**MLP328 – MLP-like protein 328 in Arabidopsis thaliana**

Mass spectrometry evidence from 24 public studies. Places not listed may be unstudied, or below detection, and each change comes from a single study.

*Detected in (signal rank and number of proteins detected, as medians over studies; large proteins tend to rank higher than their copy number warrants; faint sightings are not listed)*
• root: no. 22 of 4800 (7 studies, 7 to 100)
• shoot: no. 180 of 6000 (3 studies, 110 to 920)
• seedling (Arabidopsis thaliana with Actinacidiphila cocklensis): no. 680 of 2400 (1 study)
• seedling: no. 920 of 3800 (13 studies, middle half 180 to 1300)
• seedling (Arabidopsis thaliana with Actinacidiphila bryophytorum): no. 780 of 2400 (1 study)
• whole plant: no. 1700 of 4800 (4 studies, 310 to 7100)

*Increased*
• whole seedlings of Arabidopsis thaliana Col-0 grown 3 days in the dark; 72 h white light vs 0 h (etiolated): 10× (n=3)
• whole seedlings of Arabidopsis thaliana Col-0 grown 3 days in the dark; 96 h white light vs 0 h (etiolated): 21× (n=3)
• 6-day-old Arabidopsis thaliana Col-0 seedlings; lincomycin vs untreated, in Col-0: 2× (n=3)
• Arabidopsis thaliana Col-0 plants; nitrogen starvation vs control with nitrogen: 2.2× (n=4)

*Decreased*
• roots of Arabidopsis thaliana seedlings; G. diazotrophicus PAL5 volatiles (21 days) vs no volatiles: 1.5× (n=3)
• roots of 14-day-old Arabidopsis thaliana seedlings grown on MS Gelzan plates; proUBQ10::sfGFP-MfnG (OMY-producing) vs wild type: 4× (n=3)
• whole Arabidopsis thaliana plants; var1-1 mutant vs wild type, at 22 °C: 2.2× (n=3)